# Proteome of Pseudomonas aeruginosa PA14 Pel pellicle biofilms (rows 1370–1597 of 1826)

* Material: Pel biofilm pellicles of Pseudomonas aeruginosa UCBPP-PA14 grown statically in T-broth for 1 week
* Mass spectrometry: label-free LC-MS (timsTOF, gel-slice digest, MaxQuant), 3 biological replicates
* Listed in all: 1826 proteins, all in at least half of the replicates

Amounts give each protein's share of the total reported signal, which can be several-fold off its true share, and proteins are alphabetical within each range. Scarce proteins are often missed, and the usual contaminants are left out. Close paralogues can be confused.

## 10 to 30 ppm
Acetyl-coenzyme A carboxylase carboxyl transferase subunit beta (accD) [Q02PS5]; Probable allantoicase (alc) [Q02JZ8]; Transmembrane protein (ampE) [A0A0H2ZFW4]; Arginine/ornithine transport protein AotQ (aotQ) [A0A0H2Z712]; Adenine phosphoribosyltransferase (apt) [Q02K26]; ATP synthase subunit delta (atpH) [Q02DF1]; Cytochrome c biogenesis ATP-binding export protein CcmA (ccmA) [A0A0H2Z8W4]; Two-component response regulator CheY (cheY) [A0A0H2Z7P6]; Histidine kinase (chpA) [A0A0H2ZL32]; ATP-dependent Clp protease adapter protein ClpS (clpS) [Q02NB3]; Corrinoid adenosyltransferase (cobO) [A0A0H2Z835]; Magnesium/cobalt transport protein (corA) [A0A0H2ZJA8]; Sulfate transporter CysZ (cysZ) [Q02I05]; Diguanylate cyclase DgcP (dgcP) [A0A0H2ZJS2].
Thiol:disulfide interchange protein DsbD (dipZ) [A0A0H2ZH20]; Di/tripeptide transport system permease protein DppC (dppC) [A0A0H2ZFV0]; Di/tripeptide transport ATP-binding protein DppD (dppD) [A0A0H2ZGN6]; Deoxycytidine triphosphate deaminase (dtd) [A0A0H2ZHA8]; Energy-dependent translational throttle protein EttA (ettA) [A0A0H2ZHF4]; Ethanolamine ammonia-lyase large subunit, EutB (eutB) [A0A0H2ZEL8]; Ethanolamine ammonia-lyase small subunit (eutC) [Q02SJ2]; Putative TonB-dependent receptor (fecA) [A0A0H2ZDL9]; Catabolite repressor/activator (fruR) [A0A0H2ZEL0]; Aminomethyltransferase (gcvT1) [A0A0H2ZIT3]; Serine hydroxymethyltransferase (glyA1) [A0A0H2ZIF8]; Putative enzyme of heme biosynthesis (hemY) [A0A0H2ZJ68]; ADP-L-glycero-D-manno-heptose-6-epimerase (hldD) [Q02QH1]; Putative 2,4-dihydroxyhept-2-ene-1,7-dioic acid aldolase (hpcH) [A0A0H2ZG20].
Potassium-transporting ATPase ATP-binding subunit (kdpB) [A0A0H2Z885]; Lon protease (lon) [A0A0H2Z9W7]; UDP-2,3-diacylglucosamine hydrolase (lpxH) [Q02KT3]; Alkyl hydroperoxide reductase C (lsfA) [A0A0H2ZEH5]; Transcriptional regulator MexT (mexT) [A0A0H2ZBR1]; Protein MgtC (mgtC) [A0A0H2ZHS2]; Probable septum site-determining protein MinC (minC) [Q02Q74]; Cell division topological specificity factor (minE) [Q02Q76]; Cyclic pyranopterin monophosphate synthase (moaC) [Q02S84]; Molybdopterin converting factor, small subunit (moaD) [A0A0H2ZFJ5]; Molybdenum import ATP-binding protein ModC (modC) [A0A0H2Z9P1]; Molybdopterin biosynthesis MoeB protein (moeB) [A0A0H2ZHK9]; NAD kinase (nadK) [Q02PQ1]; Respiratory nitrate reductase beta subuni (narH) [A0A0H2ZF54].
Putative multidrug efflux transporter (norM) [A0A0H2Z8U4]; Putative DP compound hydrolase (nudE) [A0A0H2ZIP8]; Putative lipoprotein (PA14_01550) [A0A0H2ZK60]; Histidinol-phosphatase (PA14_03330) [A0A0H2ZKP4]; Putative putative transcriptional regulator (PA14_03580) [A0A0H2ZJS3]; Probable periplasmic polyamine binding protein (PA14_03855) [A0A0H2ZM12]; Putative phage baseplate assembly protein (PA14_08030) [A0A0H2ZKL5]; Putative AMP-binding enzyme (PA14_09660) [A0A0H2ZF57]; Exodeoxyribonuclease III (PA14_09930) [A0A0H2ZF01]; DUF4440 domain-containing protein (PA14_10080) [A0A0H2ZG45]; AMP nucleosidase (PA14_10730) [A0A0H2ZFT2]; Histidine kinase (PA14_10770) [A0A0H2ZG06]; Probable acetyltransferase (PA14_11750) [A0A0H2ZFJ6]; Phosphatidic acid phosphatase type 2/haloperoxidase domain-containing protein (PA14_11960) [A0A0H2ZFR0].
Metallo-beta-lactamase domain-containing protein (PA14_12530) [A0A0H2ZFT3]; Possible short-chain dehydrogenase (PA14_12680) [A0A0H2ZEH1]; Putative metallo-beta-lactamase superfamily protein (PA14_17570) [A0A0H2ZET8]; Putative transcriptional regulator, TetR family (PA14_18080) [A0A0H2ZDC8]; Methyltranfer_dom domain-containing protein (PA14_18860) [A0A0H2ZD84]; Putative acetyltransferase, GNAT family (PA14_19360) [A0A0H2ZD61]; Putative export protein (PA14_24330) [A0A0H2ZDB4]; Putative glycerol kinase (PA14_24960) [A0A0H2ZBX2]; Putative hydrolase (PA14_26090) [A0A0H2ZD27]; Putative transcriptional regulator (PA14_28730) [A0A0H2ZB79]; ATP-binding protein (PA14_28830) [A0A0H2ZC75]; Cyclic nucleotide-binding domain-containing protein (PA14_28930) [A0A0H2ZCI0]; Putative cation efflux system protein (PA14_31040) [A0A0H2ZBT4]; Putative acetyltransferase (PA14_31660) [A0A0H2ZBN2].
Fumarylacetoacetase-like C-terminal domain-containing protein (PA14_32670) [A0A0H2ZBN3]; Putative transcriptional regulator, LysR family (PA14_33440) [A0A0H2ZBG9]; Putative ABC transporter, periplasmic substrate-binding protein (PA14_33530) [A0A0H2ZA85]; Putative adhesion protein (PA14_33560) [A0A0H2ZBF9]; Putative tRNA synthase (PA14_34850) [A0A0H2ZB56]; Gluconate 2-dehydrogenase subunit 3 family protein (PA14_35300) [A0A0H2ZB37]; Putative dehydrogenase (PA14_37100) [A0A0H2ZAL6]; catalase (PA14_39460) [A0A0H2ZA25]; Putative ferredoxin (PA14_39540) [A0A0H2Z8Z8]; Putative cytochrome c protein (PA14_42120) [A0A0H2Z9B5]; Putative ABC transporter substrate-binding protein (PA14_43660) [A0A0H2Z849]; Putative two-component response regulator (PA14_46990) [A0A0H2Z870]; Putative binding protein component of ABC transporter (PA14_47920) [A0A0H2Z8D4]; Probable transcriptional regulator (PA14_49630) [A0A0H2Z7Q6].
ChsH2 C-terminal OB-fold domain-containing protein (PA14_51200) [A0A0H2Z7B4]; Acyl-CoA thioesterase (PA14_51510) [A0A0H2Z793]; Chain-length determining protein (PA14_52130) [A0A0H2Z748]; Uncharacterized protein (PA14_53600) [A0A0H2Z609]; Putative transcriptional regulator (PA14_54710) [A0A0H2Z6R2]; Probable dehydrogenase (PA14_56720) [A0A0H2ZGJ8]; ATP-dependent endonuclease (PA14_60070) [A0A0H2ZH36]; Putative lipoprotein (PA14_61390) [A0A0H2ZHK6]; Putative bacterioferritin (PA14_64520) [A0A0H2ZHY7]; Putative oxidoreductase (PA14_66010) [A0A0H2ZI86]; Phage_base_V domain-containing protein (PA14_67230) [A0A0H2ZII5]; Putative ABC-type amino acid transporter (PA14_67860) [A0A0H2ZIL0]; Phage_base_V domain-containing protein (PA14_69550) [A0A0H2ZI27]; Putative epimerase (PA14_70550) [A0A0H2ZJ47].
Putative N-acetylmuramoyl-L-alanine amidase family protein (PA14_72400) [A0A0H2ZIP7]; Vitamin B12-dependent ribonucleotide reductase (PA14_72540) [A0A0H2ZJF7]; Putative short chain dehydrogenase (PA14_72840) [A0A0H2ZJN2]; Tim44-like domain-containing protein (PA14_72930) [A0A0H2ZJW8]; Transcriptional regulator PcaQ (pcaQ) [A0A0H2ZJX2]; Pyridoxine/pyridoxamine 5'-phosphate oxidase (pdxH) [Q02IL5]; Putative hemin degrading factor (phuS) [A0A0H2ZI03]; Probable phenazine biosynthesis protein (phzA1) [A0A0H2ZGH8]; Phospholipase C (plcN) [A0A0H2ZE19]; DNA polymerase I (polA) [A0A0H2ZJK7]; Exopolyphosphatase (ppx) [A0A0H2ZJ54]; Phosphate import ATP-binding protein PstB (pstB) [A0A0H2ZIB3]; Phosphoribosylaminoimidazole-succinocarboxamide synthase (purC) [Q02IH8]; Bifunctional protein PutA (putA) [A0A0H2Z6N1].
PvdJ (pvdJ) [A0A0H2ZB88]; Uridylate kinase (pyrH) [Q02RC6]; Histidine kinase (retS) [A0A0H2ZI10]; Dual-specificity RNA methyltransferase RlmN (rlmN) [Q02RW0]; Large ribosomal subunit protein uL5 (rplE) [Q02T68]; Large ribosomal subunit protein uL10 (rplJ) [Q02T89]; Large ribosomal subunit protein uL16 (rplP) [Q02T73]; Large ribosomal subunit protein bL17 (rplQ) [Q02T54]; Large ribosomal subunit protein bL21 (rplU) [Q02GA9]; Large ribosomal subunit protein uL23 (rplW) [Q02T78]; 30S ribosomal protein S1 (rpsA) [A0A0H2ZDD5]; Small ribosomal subunit protein uS11 (rpsK) [Q02T57]; Putative soluble lytic transglycosylase (slt) [A0A0H2ZDA0]; Guanosine-3,5-bis(Diphosphate) 3-pyrophosphohydrolase (spoT) [A0A0H2ZJ42].
3-mercaptopyruvate sulfurtransferase (sseA) [A0A0H2Z797]; Phosphomethylpyrimidine synthase (thiC) [Q02F45]; Tryptophan synthase alpha chain (trpA) [Q02V45]; tRNA pseudouridine synthase A (truA) [A0A0H2ZDI2]; Ubiquinone biosynthesis O-methyltransferase (ubiG) [Q02PX7]; Cyclic AMP receptor-like protein (vfr) [A0A0H2ZLY6]; Heptosyltransferase II (waaF) [A0A0H2ZHE9]; Type II secretion system core protein G (xcpT) [A0A0H2ZDD3]; Uncharacterized protein (ybgC) [A0A0H2Z7G4]; Putative alcohol dehydrogenase, zinc-containing (yhfP) [A0A0H2ZA23]; Arabinose 5-phosphate isomerase (yrbH) [A0A0H2ZGR5].

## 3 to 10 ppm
Probable periplasmic serine endoprotease DegP-like (algW) [A0A0H2ZGS0]; Arginine/ornithine transport protein AotP (aotP) [A0A0H2Z7B3]; Putative hydrolase (apaH) [A0A0H2ZA87]; Arginine/ornithine antiporter (arcD) [A0A0H2ZIY9]; Putative biotin biosynthesis protein bioH (bioH) [A0A0H2ZKD0]; Glutathione peroxidase (btuE) [A0A0H2Z616]; Histidine kinase (cbrA) [A0A0H2ZHM5]; Histidine kinase (cheA) [A0A0H2Z8U8]; Putative carboxyl-terminal protease (ctpA) [A0A0H2ZIK7].
Cytochrome c-type biogenesis protein (cycH) [A0A0H2Z8I7]; Sulfate adenylyltransferase subunit 2 (cysD) [Q02GZ8]; Putative ferredoxin (fixG) [A0A0H2Z7Z9]; Flagellar protein FliL (fliL) [A0A0H2Z8T2]; Glycine--tRNA ligase beta subunit (glyS) [Q02V73]; Probable oxidoreductase (gsp69) [A0A0H2Z884]; Guanine deaminase (guaD) [A0A0H2ZKE4]; Putative aminotransferase (hisC) [A0A0H2ZBU5]; Glycerate dehydrogenase (hprA) [A0A0H2ZHH6].
Iron-binding protein IscA (icsA) [A0A0H2ZE32]; Maleylacetoacetate isomerase (maiA) [A0A0H2ZAE2]; Methionine synthase (metH) [A0A0H2Z8S1]; 3-hydroxyisobutyrate dehydrogenase (mmsB) [A0A0H2ZDC2]; tRNA modification GTPase MnmE (mnmE) [Q02DE1]; Phosphatase NudJ (mutT) [A0A0H2ZC83]; NADH-quinone oxidoreductase subunit H (nuoH) [Q02ND5]; UDP-N-acetyl-D-mannosaminuronate dehydrogenase (orfH) [A0A0H2ZDN3]; Putative UDP-N-acetylglucosamine 2-epimerase (orfK) [A0A0H2ZDI5].
Putative membrane protein (PA14_00550) [A0A0H2ZJW4]; Type VI secretion system tube protein Hcp (PA14_01030) [A0A0H2ZJ24]; Putative SAM-dependent methyltransferase (PA14_04640) [A0A0H2ZL43]; Putative YGGT family protein (PA14_05130) [A0A0H2ZKH5]; Putative major tail protein V (PA14_08210) [A0A0H2ZKM6]; Protein CR006 P-loop domain-containing protein (PA14_15610) [A0A0H2ZF34]; AMP nucleosidase (PA14_17550) [A0A0H2ZEP2]; Putative deoxyribonuclease, TatD family (PA14_18210) [A0A0H2ZDB7]; Putative chemotaxis signal transduction protein (PA14_20750) [A0A0H2ZDT9].
Phosphoethanolamine transferase EptA (PA14_21210) [A0A0H2ZE41]; Putative glutathione S-transferase (PA14_22530) [A0A0H2ZDN4]; Putative heparinase (PA14_23430) [A0A0H2ZDM9]; DUF883 domain-containing protein (PA14_24770) [A0A0H2ZBY5]; Putative outer membrane protein (PA14_26560) [A0A0H2ZCY0]; Putative ABC transporter, ATP-binding protein (PA14_27150) [A0A0H2ZCK3]; Histidine kinase (PA14_27550) [A0A0H2ZCR7]; Putative protease (PA14_29000) [A0A0H2ZCE7]; Putative phosphatase (PA14_30040) [A0A0H2ZC11].
Putative enzyme (PA14_30440) [A0A0H2ZC69]; Bro-N domain-containing protein (PA14_33290) [A0A0H2ZBJ4]; Putative TonB-dependent receptor (PA14_34990) [A0A0H2ZB62]; Putative antibiotic biosynthesis monooxygenase (PA14_36280) [A0A0H2ZAX3]; Putative ompetence-damaged protein (PA14_36880) [A0A0H2ZAL0]; Probable carbamoyl transferase (PA14_37745) [A0A0H2ZLL2]; Uncharacterized protein (PA14_40010) [A0A0H2ZA49]; Putative transcriptional regulator (PA14_41800) [A0A0H2Z9D5]; Putative proteasome-type protease (PA14_42130) [A0A0H2Z9Q7].
Putative transcriptional regulator (PA14_44780) [A0A0H2Z978]; Lipoprotein (PA14_46340) [A0A0H2Z8B3]; Putative transcriptional regulator (PA14_47240) [A0A0H2Z8Q5]; DUF4440 domain-containing protein (PA14_47250) [A0A0H2Z862]; Putative dimethylarginine dimethylaminohydrolase (PA14_48840) [A0A0H2Z880]; Uncharacterized protein (PA14_49400) [A0A0H2Z7Z4]; Probable outer membrane protein (PA14_50880) [A0A0H2Z7G1]; Folate-binding protein (PA14_54480) [A0A0H2Z6Z5]; Putative transcriptional regulator (PA14_58380) [A0A0H2ZFU5].
Putative mechanosensitive ion channel family protein (PA14_65040) [A0A0H2ZIG4]; Putative protease (PA14_66690) [A0A0H2ZIG1]; Ribosomal RNA small subunit methyltransferase E (PA14_66990) [A0A0H2ZIR3]; Probable two-component response regulator (PA14_68250) [A0A0H2ZIN9]; Putative acyl-CoA dehydrogenase (PA14_68510) [A0A0H2ZIQ1]; Thioesterase domain-containing protein (PA14_68720) [A0A0H2ZJ20]; Pyochelin synthase PchD (pchD) [A0A0H2ZF83]; Pyochelin biosynthetic protein PchG (pchG) [A0A0H2ZG63]; Pyridoxine 5'-phosphate synthase (pdxJ) [Q02HS5].
Phenylalanine--tRNA ligase beta subunit (pheT) [A0A0H2ZC85]; Type 4 fimbrial biogenesis protein PilW (pilW) [A0A0H2ZHD1]; Nicotinate phosphoribosyltransferase (pncB1) [A0A0H2ZIG0]; Quinolone signal response protein (pqsE) [A0A0H2Z6F6]; S-adenosylmethionine:tRNA ribosyltransferase-isomerase (queA) [Q02RX8]; Ribosomal large subunit pseudouridine synthase A (rluA) [A0A0H2ZCJ1]; Ion-translocating oxidoreductase complex subunit C (rnfC) [A0A0H2ZEK4]; Small ribosomal subunit protein bS6 (rpsF) [Q02F83]; Small ribosomal subunit protein uS12 (rpsL) [Q02T85].
Protein translocase subunit SecA (secA) [Q02H37]; tRNA 2-selenouridine synthase (selU) [Q02KC8]; Serine/threonine transporter SstT (sstT) [Q02LI9]; Chaperone SurA (surA) [A0A0H2ZLB3]; Exotoxin A (toxA) [A0A0H2Z8B0]; Trp repressor binding protein WrbA (wrbA) [A0A0H2Z7Q0]; Type II secretion system protein L (xcpY) [A0A0H2ZDC9]; Putative periplasmic protein (yhiN) [A0A0H2ZKU8]; AAA domain-containing protein (yjgR) [A0A0H2ZFC2].
Glucose-6-phosphate 1-dehydrogenase (zwf) [A0A0H2ZDP9].